# Clawless hind-limb toe tips compared with back skin in Xenopus tropicalis (1 to 289 of 578)

This comparison contrasts the tips of clawless hind-limb toes IV and V with back skin from the same adult western clawed frogs. The toe tip samples include the distal phalanx with its skeletal and connective tissue. Back skin contains abundant dermal glands that secrete defensive peptides. Both tissues were extracted whole.

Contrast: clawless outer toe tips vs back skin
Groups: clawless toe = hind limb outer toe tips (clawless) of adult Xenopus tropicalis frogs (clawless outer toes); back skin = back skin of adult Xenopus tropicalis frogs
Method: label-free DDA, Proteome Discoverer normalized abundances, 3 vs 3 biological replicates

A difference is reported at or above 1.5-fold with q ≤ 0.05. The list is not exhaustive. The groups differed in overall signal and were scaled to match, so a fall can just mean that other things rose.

Of 2058 proteins tested, 241 were higher and 337 lower in “clawless toe” than in “back skin”.

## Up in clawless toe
col11a2p1 (Collagen type XI alpha 2 pseudogene 1): 77-fold, 3/3 agree; fmod (Fibromodulin): 75-fold, 3/3 agree; comp (Cartilage oligomeric Matrix protein): 61-fold, 2/2 agree; thbs3 (Thrombospondin 3): 51-fold, 3/3 agree; matn1 (MGC108367 protein): 50-fold, 3/3 agree; col9a1 (Collagen, type IX, alpha 1): 29-fold, 2/2 agree; mpn-prov (Mpn-prov protein): 29-fold, 2/2 agree; krt50 (keratin-3, type I cytoskeletal 51 kDa): 28-fold, 3/3 agree; LOC100485344 (Prostaglandin reductase 1): 25-fold, 3/3 agree; angptl7 (Angiopoietin like 7): 24-fold, 2/2 agree; nif (Low molecular weight Neuronal intermediate filament): 17-fold, 3/3 agree; thbs4 (Thrombospondin 4): 15-fold, 3/3 agree; chad (Chondroadherin): 14-fold, 2/2 agree.
LOC116407951 (keratin-3, type I cytoskeletal 51 kDa-like): 14-fold, 3/3 agree; pebp1.1 (phosphatidylethanolamine-binding protein 1): 14-fold, 2/2 agree; omd (Osteomodulin): 13-fold, 3/3 agree; arpc1b (Actin-related protein 2/3 complex subunit): 12-fold, 3/3 agree; LOC116406949 (S_100 domain-containing protein): 12-fold, 3/3 agree; acan (aggrecan core protein isoform X2): 12-fold, 2/2 agree; nudc (Nuclear migration protein nudC): 11-fold, 2/2 agree; ociad2 (Novel protein similar to ovarian carcinoma immunoreactive antigen (OCIA)): 11-fold, 3/3 agree; krt78.6 (keratin, type II cytoskeletal I): 10-fold, 3/3 agree; ehd4 (EH domain-containing protein 4): 10-fold, 3/3 agree; LOC100498068 (Thioredoxin): 9.8-fold, 3/3 agree; uchl1 (Ubiquitin carboxyl-terminal hydrolase): 9.1-fold, 3/3 agree; krt78.7 (Keratin 78, gene 6): 9-fold, 3/3 agree.
snrpb (Small nuclear ribonucleoprotein-associated protein): 8.9-fold, 3/3 agree; capn2 (Calpain-2 catalytic subunit): 8.8-fold, 3/3 agree; upf1 (UPF1 regulator of nonsense transcripts homolog): 8.4-fold, 3/3 agree; prx (Periaxin): 8.4-fold, 3/3 agree; tpr (Nucleoprotein TPR): 8.2-fold, 3/3 agree; col9a2 (LOC100036633 protein): 7.9-fold, 3/3 agree; samm50 (Sorting and assembly machinery component 50 homolog): 7.6-fold, 3/3 agree; adh1b (Alcohol dehydrogenase 1B): 7-fold, 3/3 agree; actl6a (Actin like 6A): 6.9-fold, 3/3 agree; cnp (2',3'-cyclic-nucleotide 3'-phosphodiesterase): 6.8-fold, 3/3 agree; angptl2 (Angptl2 protein): 6.7-fold, 3/3 agree; mcm7 (DNA replication licensing factor mcm7): 6.6-fold, 2/2 agree; adh6 (Alcohol dehydrogenase 1A): 6.4-fold, 3/3 agree.
optn (Neurofilament medium polypeptide): 6.3-fold, 3/3 agree; mbp (Myelin basic protein): 6.1-fold, 3/3 agree; vps29 (Vacuolar protein sorting-associated protein 29): 5.3-fold, 3/3 agree; sfpq (Splicing factor proline and glutamine-rich): 5.2-fold, 3/3 agree; arhgdig (Alcohol dehydrogenase 1): 5.2-fold, 3/3 agree; kctd15 (BTB/POZ domain-containing protein kctd15): 5.2-fold, 3/3 agree; ogt (UDP-N-acetylglucosamine--peptide N-acetylglucosaminyltransferase 110 kDa subunit): 5.1-fold, 3/3 agree; f10 (MGC107878 protein): 5-fold, 2/2 agree; hba4 (Alpha globin larval-7): 5-fold, 3/3 agree; mgp (Matrix Gla protein): 5-fold, 3/3 agree; krt12 (Krt12 protein): 5-fold, 2/2 agree; snrpa (U1 small nuclear ribonucleoprotein A): 5-fold, 3/3 agree; hnrnpdl (Heterogeneous nuclear ribonucleoprotein D-like): 4.9-fold, 3/3 agree.
LOC116410828 (whey acidic protein-like): 4.8-fold, 3/3 agree; lrrc40 (Leucine-rich repeat-containing protein 40): 4.8-fold, 3/3 agree; slc4a1 (Anion exchange protein): 4.6-fold, 3/3 agree; hbd (Hemoglobin subunit delta): 4.4-fold, 3/3 agree; csnk2b (Casein kinase II subunit beta): 4.4-fold, 2/2 agree; cyct (Cytochrome c, testis-specific): 4.3-fold, 3/3 agree; blmh (Bleomycin hydrolase): 4.3-fold, 3/3 agree; atp1b1 (Sodium/potassium-transporting ATPase subunit beta): 4.2-fold, 3/3 agree; tfrc (Transferrin receptor protein 1): 4.1-fold, 2/2 agree; krasl (Kirsten rat sarcoma viral oncogene homolog): 4-fold, 2/2 agree; ech1 (Enoyl coenzyme A hydratase 1, peroxisomal): 4-fold, 2/2 agree; mgll (monoglyceride lipase isoform X2): 3.9-fold, 3/3 agree; col5a3 (Collagen, type V, alpha 3): 3.9-fold, 3/3 agree.
adamts17 (Isocitrate dehydrogenase): 3.9-fold, 3/3 agree; matn4 (Matrilin 4): 3.9-fold, 3/3 agree; pir (Pirin): 3.8-fold, 3/3 agree; cnot1 (CCR4-NOT transcription complex subunit 1): 3.7-fold, 3/3 agree; hnrnpm (Heterogeneous nuclear ribonucleoprotein M): 3.7-fold, 3/3 agree; cltb (Clathrin light chain): 3.7-fold, 2/2 agree; hbg2 (MGC88976 protein): 3.7-fold, 3/3 agree; selenow2 (selenoprotein W2): 3.6-fold, 2/2 agree; rpia (ribose-5-phosphate isomerase): 3.6-fold, 3/3 agree; LOC100037901 (Hemoglobin subunit delta): 3.6-fold, 3/3 agree; LOC116406892 (protein PELPK1-like isoform X2): 3.6-fold, 3/3 agree; s100a13 (S100 calcium binding protein A13): 3.6-fold, 3/3 agree; tgm1 (Transglutaminase 1): 3.5-fold, 3/3 agree.
hnrnpl (Heterogeneous nuclear ribonucleoprotein L): 3.5-fold, 3/3 agree; smarcc2 (SWI/SNF complex subunit SMARCC2 isoform X3): 3.5-fold, 2/2 agree; vps4b (vesicle-fusing ATPase): 3.5-fold, 2/2 agree; hba-l8 (Hemoglobin subunit alpha-3): 3.5-fold, 3/3 agree; ppm1b (Protein phosphatase, Mg2+/Mn2+-dependent 1B): 3.4-fold, 3/3 agree; coro7 (Coronin): 3.4-fold, 3/3 agree; col4a5 (collagen alpha-5(IV) chain isoform X1): 3.4-fold, 2/2 agree; ddx5 (Probable ATP-dependent RNA helicase DDX5): 3.4-fold, 3/3 agree; epb41 (Protein 4.1): 3.3-fold, 3/3 agree; htatip2 (HIV-1 Tat interactive protein 2): 3.3-fold, 3/3 agree; glrx3 (Glutaredoxin-3): 3.3-fold, 3/3 agree; klc1 (Kinesin light chain): 3.3-fold, 3/3 agree; A0A803J454 (Perlwapin-like): 3.3-fold, 3/3 agree.
alad (Delta-aminolevulinic acid dehydratase): 3.3-fold, 3/3 agree; magoh (protein mago nashi homolog): 3.3-fold, 3/3 agree; hypk (Huntingtin interacting protein K): 3.2-fold, 3/3 agree; LOC100498581 (apoptosis-inducing factor 3): 3.2-fold, 3/3 agree; lims1 (LIM domain-containing protein): 3.2-fold, 3/3 agree; anp32b (acidic leucine-rich nuclear phosphoprotein 32 family member B isoform X1): 3.2-fold, 2/2 agree; acadl (Long-chain specific acyl-CoA dehydrogenase, mitochondrial): 3.2-fold, 3/3 agree; eps8l2 (EPS8-like 2): 3.2-fold, 3/3 agree; gspt1 (eukaryotic peptide chain release factor GTP-binding subunit ERF3A): 3.2-fold, 3/3 agree; tardbp (TAR DNA-binding protein 43): 3.2-fold, 3/3 agree; rtn3 (Reticulon-3): 3.2-fold, 3/3 agree; prph (Peripherin): 3.2-fold, 3/3 agree; sncg (Gamma-synuclein): 3.2-fold, 3/3 agree.
vsnl1 (Visinin-like protein 1): 3.1-fold, 3/3 agree; gale (UDP-glucose 4-epimerase): 3.1-fold, 3/3 agree; srsf9 (Serine/arginine-rich-splicing factor 9): 3.1-fold, 3/3 agree; elavl1 (ELAV-like protein): 3-fold, 3/3 agree; nefl (Neurofilament light polypeptide): 3-fold, 3/3 agree; clpp (ATP-dependent Clp protease proteolytic subunit): 3-fold, 3/3 agree; plp1 (Proteolipid protein 1): 3-fold, 3/3 agree; apex1 (DNA-(apurinic or apyrimidinic site) endonuclease): 3-fold, 3/3 agree; ca2 (Carbonic anhydrase): 2.9-fold, 3/3 agree; LOC100496158 (Glutathione S-transferase): 2.9-fold, 3/3 agree; h2ax.2 (Histone H2A): 2.9-fold, 3/3 agree; clint1 (Clathrin interactor 1): 2.9-fold, 3/3 agree; echdc2 (Enoyl-CoA hydratase domain containing 2): 2.9-fold, 3/3 agree.
epyc (Dermatan sulfate proteoglycan 3): 2.8-fold, 3/3 agree; kif5b (Kinesin-like protein): 2.8-fold, 3/3 agree; CLIC3 (CLIC3 protein): 2.8-fold, 3/3 agree; fus (RNA-binding protein FUS isoform X3): 2.8-fold, 3/3 agree; A0A803K6C5 (Proteasome subunit alpha type-1): 2.8-fold, 3/3 agree; n4bp2l2 (Pyruvate dehydrogenase E1 component subunit alpha): 2.8-fold, 3/3 agree; dab2 (Dab, mitogen-responsive phosphoprotein, homolog 2): 2.7-fold, 3/3 agree; ctbp1 (C-terminal binding protein 1): 2.7-fold, 3/3 agree; LOC100144965 (LOC100144965 protein): 2.7-fold, 3/3 agree; nono (Non-POU domain-containing, octamer-binding): 2.7-fold, 3/3 agree; ncoa5 (Nuclear receptor coactivator 5): 2.7-fold, 3/3 agree; hnrnpa3 (Heterogeneous nuclear ribonucleoprotein A3): 2.6-fold, 3/3 agree; idh3b (Isocitrate dehydrogenase): 2.6-fold, 3/3 agree.
znf185 (zinc finger protein 185 isoform X10): 2.6-fold, 3/3 agree; rbbp7 (Histone-binding protein RBBP7): 2.6-fold, 3/3 agree.

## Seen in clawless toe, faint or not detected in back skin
XB5961763 (LOC100170428 protein): 3/3 replicates; XENTR_v90028713mg (Collagen alpha-3(IX) chain): 3/3 replicates; XENTR_v90030841mg (EF-hand domain-containing protein): 3/3 replicates; mgc89221 (MGC89221 protein): 3/3 replicates; tppp3 (Tubulin polymerization-promoting protein family member 3): 3/3 replicates; timm13 (Mitochondrial import inner membrane translocase subunit): 3/3 replicates; otos (LOC100124976 protein): 3/3 replicates; adam10 (Disintegrin and metalloproteinase domain-containing protein 10): 3/3 replicates; fabp7 (Fatty acid binding protein 7, brain): 3/3 replicates; gatd3ala (Uncharacterized protein LOC100145051 isoform X1): 3/3 replicates; XB5810926 (Provisional ortholog of cytochrome P450 family 4 subfamily B member 1): 3/3 replicates; tra2a (Transformer 2 alpha homolog): 3/3 replicates; ccndbp1 (cyclin-D1-binding protein 1): 3/3 replicates; cilp2 (Cartilage intermediate layer protein 2): 3/3 replicates.
itgb3 (Integrin beta): 3/3 replicates; LOC779487 (LOC779487 protein): 3/3 replicates; gng7 (Guanine nucleotide-binding protein subunit gamma): 3/3 replicates; nudt2 (Bis(5'-nucleosyl)-tetraphosphatase [asymmetrical]): 3/3 replicates; cilp (Cartilage intermediate layer protein): 3/3 replicates; snx6 (Sorting nexin): 3/3 replicates; cops7b (COP9 signalosome complex subunit 7b): 3/3 replicates; sumo3 (Small ubiquitin-related modifier 3): 3/3 replicates; perp (PERP, TP53 apoptosis effector): 3/3 replicates; supt5h (Transcription elongation factor SPT5): 3/3 replicates.

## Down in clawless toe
agl (Glycogen debranching enzyme): 150-fold, 3/3 agree; A0A6I8SF58 (Conserved secreted protein): 79-fold, 3/3 agree; lgals1.2 (Galectin): 70-fold, 3/3 agree; P84382 (Antimicrobial peptide 2): 50-fold, 3/3 agree; pura (Purine-rich element-binding protein A): 46-fold, 3/3 agree; LOC100496379 (Ficolin-1-B): 43-fold, 3/3 agree; rab3d (Ras-related protein Rab-3): 36-fold, 2/2 agree; LOC101731924 (nicotinamide N-methyltransferase): 36-fold, 3/3 agree; A0A6I8R649 (Cecropin-D): 35-fold, 2/2 agree; LOC116407649 (xenoxin-1-like): 34-fold, 3/3 agree; lgals1.3 (Galectin): 31-fold, 3/3 agree; atp13a1 (ATPase type 13A1): 29-fold, 2/2 agree; qpct (glutaminyl-peptide cyclotransferase): 28-fold, 2/2 agree; P84384 (Antimicrobial peptide 4): 27-fold, 3/3 agree; A0A6I8T035 (Prostaglandin reductase 1): 26-fold, 3/3 agree; pon2 (Paraoxonase): 26-fold, 3/3 agree; P84387 (Antimicrobial peptide 1): 25-fold, 3/3 agree; LOC100488471 (Protein-glutamine gamma-glutamyltransferase 4): 25-fold, 3/3 agree; rras (RAS related): 25-fold, 3/3 agree; LOC100498542 (Alpha-tectorin-like): 24-fold, 3/3 agree; LOC116407754 (Xenoxin-1): 23-fold, 3/3 agree; LOC116412020 (Uncharacterized protein LOC116412020): 22-fold, 3/3 agree; tpst2 (Protein-tyrosine sulfotransferase): 22-fold, 3/3 agree; LOC100496148 (Galectin): 22-fold, 3/3 agree; P84383 (Antimicrobial peptide 3): 21-fold, 3/3 agree; plcb4 (1-phosphatidylinositol 4,5-bisphosphate phosphodiesterase): 21-fold, 2/2 agree; rdd3 (chymotrypsin inhibitor-like): 21-fold, 3/3 agree; A0A6I8PXR6 (Ig-like domain-containing protein): 21-fold, 3/3 agree.
LOC116406955 (Galectin): 21-fold, 3/3 agree; sod3 (Superoxide dismutase): 21-fold, 3/3 agree; hsd17b8 (Hydroxysteroid (17-beta) dehydrogenase 8): 20-fold, 3/3 agree; A0A803KGA7 (P-type domain-containing protein): 20-fold, 3/3 agree; mylk (myosin light chain kinase, smooth muscle isoform X4): 20-fold, 3/3 agree; xt6l (XT-6 like): 19-fold, 2/2 agree; A0A6I8R6B5 (Purkinje cell protein 4): 19-fold, 2/2 agree; tff3.4 (Uncharacterized protein tff3.4): 19-fold, 3/3 agree; LOC101735205 (Uncharacterized protein LOC101735205): 19-fold, 3/3 agree; pam (peptidyl-glycine alpha-amidating monooxygenase isoform 1 precursor): 18-fold, 3/3 agree; stt3a (dolichyl-diphosphooligosaccharide--protein glycotransferase): 18-fold, 3/3 agree; LOC101734536 (cysteine-rich venom protein 1-like): 18-fold, 3/3 agree; fkbp11 (peptidylprolyl isomerase): 18-fold, 2/2 agree; pcbd2 (4a-hydroxytetrahydrobiopterin dehydratase): 18-fold, 3/3 agree; LOC100498318 (Cystatin-like): 17-fold, 3/3 agree; vmo1 (Vitelline membrane outer layer 1 homolog): 17-fold, 3/3 agree; XENTR_v900283715mg (IgGFc-binding protein): 17-fold, 2/2 agree; LOC100492889 (Nicotinamide N-methyltransferase): 16-fold, 3/3 agree; gsta4 (glutathione transferase): 16-fold, 2/2 agree; atp2a3 (Calcium-transporting ATPase): 16-fold, 3/3 agree; tpm2 (Tpm2 protein): 15-fold, 3/3 agree; tgm3l.1 (Transglutaminase 3-like, gene 1): 15-fold, 3/3 agree; acta2 (Actin, alpha 2, smooth muscle, aorta): 15-fold, 3/3 agree; slc25a3 (Phosphate carrier protein, mitochondrial): 15-fold, 3/3 agree; mett (Indolethylamine N-methyltransferase-like): 15-fold, 3/3 agree; eml2 (echinoderm microtubule-associated protein-like 1 isoform X1): 14-fold, 3/3 agree; myh11 (Myosin heavy chain 11): 13-fold, 3/3 agree; anpep (Aminopeptidase): 13-fold, 3/3 agree.
fmo3 (Flavin-containing monooxygenase): 13-fold, 3/3 agree; LOC108646272 (Uncharacterized protein LOC108646272): 12-fold, 3/3 agree; hpd (4-hydroxyphenylpyruvate dioxygenase): 12-fold, 3/3 agree; fbn2 (Fibrillin 2 (congenital contractural arachnodactyly)): 12-fold, 3/3 agree; phex (Phosphate regulating endopeptidase homolog X-linked): 12-fold, 3/3 agree; hgd (Homogentisate 1,2-dioxygenase): 12-fold, 3/3 agree; usp9x (ubiquitinyl hydrolase 1): 12-fold, 2/2 agree; cnn1 (Calponin): 12-fold, 3/3 agree; lrrc59 (Leucine-rich repeat-containing protein 59): 12-fold, 3/3 agree; cdc5l (Cell division cycle 5 like): 12-fold, 2/2 agree; pcyox1 (Prenylcysteine oxidase 1): 12-fold, 3/3 agree; podn (Podocan): 12-fold, 3/3 agree; mgc88898 (MGC88898 protein isoform X1): 11-fold, 2/2 agree; spcs3 (Signal peptidase complex subunit 3): 11-fold, 3/3 agree; surf4.1 (Surfeit locus protein 4): 11-fold, 3/3 agree; lman2 (Lectin, mannose-binding 2): 11-fold, 2/2 agree; A0A6I8PVP6 (TGc domain-containing protein): 11-fold, 3/3 agree; krt19 (keratin 19): 10-fold, 3/3 agree; LOC101735031 (Nicotinamide N-methyltransferase): 10-fold, 3/3 agree; col6a5 (collagen alpha-6(VI) chain isoform X1): 10-fold, 3/3 agree; acsl6 (Crystallin lambda 1): 9.9-fold, 3/3 agree; lmf2 (Lipase maturation factor 2): 9.8-fold, 3/3 agree; faah.3 (Fatty acid amide hydrolase, gene 3): 9.2-fold, 3/3 agree; XENTR_v90025855mg (Alpha-2-macroglobulin-like): 9.1-fold, 3/3 agree; XB5873751 (LOC100127826 protein): 9.1-fold, 3/3 agree; pzp (Pzp protein): 8.9-fold, 3/3 agree; dpt (Dermatopontin): 8.9-fold, 3/3 agree; srprb (Signal recognition particle receptor subunit beta): 8.8-fold, 3/3 agree.
rhbg (Ammonium transporter Rh type B): 8.6-fold, 3/3 agree; sec24d (SEC24 homolog D, COPII coat complex component): 8.5-fold, 2/2 agree; abcf1 (ATP-binding cassette sub-family F member 1): 8.5-fold, 3/3 agree; gnb3 (Guanine nucleotide binding protein, beta 3): 8.4-fold, 2/2 agree; ckb (creatine kinase): 8.3-fold, 3/3 agree; ank2 (ankyrin-2 isoform X8): 8.2-fold, 3/3 agree; LOC101733556 (ADP-ribosyl cyclase/cyclic ADP-ribose hydrolase 1): 8.2-fold, 2/2 agree; LOC116407719 (xenoxin-1-like): 8-fold, 2/2 agree; ecm2 (extracellular matrix protein 2): 8-fold, 3/3 agree; htra1 (Serine protease HTRA1): 8-fold, 3/3 agree; rab1a (RAB1A, member RAS oncogene family): 7.8-fold, 3/3 agree; atp6v1b1 (Vacuolar proton pump subunit B): 7.8-fold, 3/3 agree; LOC100492280 (procollagen-proline 4-dioxygenase): 7.7-fold, 3/3 agree; col21a1 (collagen alpha-1(XXI) chain): 7.6-fold, 3/3 agree; ephx2 (Epoxide hydrolase 2, cytoplasmic): 7.6-fold, 3/3 agree; dbn1 (Drebrin 1): 7.6-fold, 3/3 agree; myl9 (LOC100124811 protein): 7.5-fold, 3/3 agree; lrrc15 (Leucine-rich repeat-containing 15): 7.5-fold, 3/3 agree; col1a1 (Collagen, type I, alpha 1): 7.4-fold, 3/3 agree; myh10 (Myosin, heavy chain 10, non-muscle): 7.4-fold, 3/3 agree; lta4h (Leukotriene A4 hydrolase): 7.3-fold, 3/3 agree; tagln (Transgelin): 7.2-fold, 3/3 agree; pcsk1 (Neuroendocrine convertase 1): 7.1-fold, 3/3 agree; col16a1 (collagen alpha-1(XVI) chain isoform X3): 7-fold, 3/3 agree; krt59 (Keratin 59): 6.9-fold, 3/3 agree; crtap (Cartilage associated protein): 6.9-fold, 3/3 agree; evl (Aspartate beta-hydroxylase): 6.8-fold, 3/3 agree; tmed4 (Transmembrane p24 trafficking protein 4): 6.8-fold, 3/3 agree.
krt8.1 (Keratin 8): 6.8-fold, 3/3 agree; col1a2 (Collagen type I alpha 2): 6.8-fold, 3/3 agree; postn (Periostin, osteoblast specific factor): 6.6-fold, 3/3 agree; synpo2 (synaptopodin-2): 6.6-fold, 3/3 agree; rpl34 (60S ribosomal protein L34): 6.5-fold, 3/3 agree; atp2b3 (Calcium-transporting ATPase): 6.5-fold, 2/2 agree; LOC100497323 (nicotinamide N-methyltransferase): 6.4-fold, 3/3 agree; fth1.1 (Ferritin): 6.3-fold, 2/2 agree; necap2 (LOC100037850 protein): 6.1-fold, 3/3 agree; scpep1 (Carboxypeptidase): 6.1-fold, 3/3 agree; ndrg1 (Protein NDRG1): 6-fold, 3/3 agree; gfpt1 (glutamine--fructose-6-phosphate transaminase (isomerizing)): 6-fold, 3/3 agree; mpo (Myeloperoxidase): 6-fold, 2/2 agree; ank1 (ankyrin-1 isoform X3): 6-fold, 3/3 agree; bgn (Biglycan): 5.9-fold, 3/3 agree; mtx2 (Metaxin 2): 5.7-fold, 3/3 agree; septin8 (Septin): 5.7-fold, 3/3 agree; LOC105945597 (pregnancy zone protein): 5.7-fold, 2/2 agree; fap (Dipeptidyl-peptidase 4): 5.7-fold, 3/3 agree; col5a2 (Collagen, type V, alpha 2): 5.4-fold, 3/3 agree; XENTR_v90026175mg (IF rod domain-containing protein): 5.4-fold, 2/2 agree.

The strongest increases in the toe tips are in cartilage matrix components: COMP, matrilin-1 (MGC108367 protein), collagen IX, aggrecan, chondroadherin, fibromodulin and thrombospondins 3 and 4. These come from the phalangeal skeleton rather than from the epidermis. Lower in toe tips are galectins, xenoxins, cecropin-D and several antimicrobial peptides typical of frog skin gland secretions. The list is therefore largely a difference in tissue composition.